**Equus caballus DDAH2 dimethylargininase**

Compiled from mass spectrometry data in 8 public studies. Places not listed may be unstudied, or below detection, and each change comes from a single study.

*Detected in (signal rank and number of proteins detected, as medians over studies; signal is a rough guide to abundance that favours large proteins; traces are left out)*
* superficial digital flexor tendon | rank 290 of 4600 (1 study)
* common digital extensor tendon | rank 300 of 3800 (1 study)
* deep digital flexor tendon | rank 320 of 3900 (1 study)
* endometrium | rank 390 of 2000 (1 study)
* dental pulp | rank 290 of 880 (1 study)
* right ventricle | rank 740 of 4600 (1 study)
* left atrium | rank 620 of 3100 (3 studies, 340 to 860)
* right atrium | rank 710 of 3900 (2 studies, 680 to 750)
* left ventricle | rank 880 of 3600 (2 studies, 810 to 950)
* myofibroblasts | rank 860 of 3200 (1 study)
* articular cartilage | rank 950 of 3000 (1 study)